**Homo sapiens ZC3H11B (Zinc finger CCCH domain-containing protein 11B)**

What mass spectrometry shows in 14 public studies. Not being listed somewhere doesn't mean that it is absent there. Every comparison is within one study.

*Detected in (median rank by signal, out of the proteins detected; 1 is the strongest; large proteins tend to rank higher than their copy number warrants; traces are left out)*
* testis | rank 2400 of 5700 (1 study)
* ACH-3P cells | rank 1800 of 2600 (1 study)
* mobilized peripheral blood CD34+ cells | rank 3400 of 8300 (1 study)
* leukemic stem/progenitor cells | rank 3400 of 7800 (1 study)
* SK-MEL-28 cells | rank 4200 of 11000 (1 study)
* BE(2)-C cells | rank 4000 of 7400 (1 study)
* SH-SY5Y cells | rank 4800 of 7500 (2 studies, 4400 to 5200)
* 293T cells | rank 4900 of 7600 (1 study)
* 293T cells (Homo sapiens with Severe acute respiratory syndrome coronavirus 2) | rank 5100 of 7600 (1 study)
* CD4+ T cells | rank 5300 of 7700 (1 study)
* MDA-MB-468 cells | rank 7400 of 11000 (1 study)

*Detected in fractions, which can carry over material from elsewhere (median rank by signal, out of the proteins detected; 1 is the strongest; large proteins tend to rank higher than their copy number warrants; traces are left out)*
* angular gyrus, sarkosyl-insoluble fraction | rank 790 of 4000 (1 study)

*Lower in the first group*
* human induced pluripotent stem cells 201B7 vs human dermal fibroblasts HDF1388 in culture; iPSC 201B7 vs parental dermal fibroblasts: quantified only in Fibroblasts (n=3)
* full-thickness skin biopsies from leg wounds of healthy older adults; 2 days after wounding vs 1 day after wounding: 1.6x (n=14)
* human U1 promonocytic cells latently infected with HIV-1; DON vs untreated: 2.4x (n=3)
* human U1 promonocytic cells latently infected with HIV-1; DON plus prostratin vs untreated: 2.3x (n=3)
* human U937 promonocytic cells; DON vs untreated: 1.7x (n=3)
* human U937 promonocytic cells; DON plus prostratin vs untreated: 1.6x (n=3)

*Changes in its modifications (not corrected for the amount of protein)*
* S171 phosphorylation (A0A1B0GTU1): human SW-480 colorectal adenocarcinoma cells; LB-100 (4 µM, 12 h) vs untreated: 1.5x lower (n=4)
* S290 phosphorylation (A0A1B0GTU1): human DLD-1 cells; 10% serum (10 min) vs untreated: 10x higher (n=4)